== NCU06052, DnaJ domain-containing protein in Neurospora crassa ==

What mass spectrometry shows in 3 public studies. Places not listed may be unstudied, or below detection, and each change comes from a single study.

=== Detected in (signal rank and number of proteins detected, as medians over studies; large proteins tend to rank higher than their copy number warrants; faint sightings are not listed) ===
• conidia [rank 910 of 3600 (1 study)]
• mycelium [rank 1100 of 3600 (1 study)]
• cultured cells [rank 1500 of 3200 (2 studies, 960 to 2000)]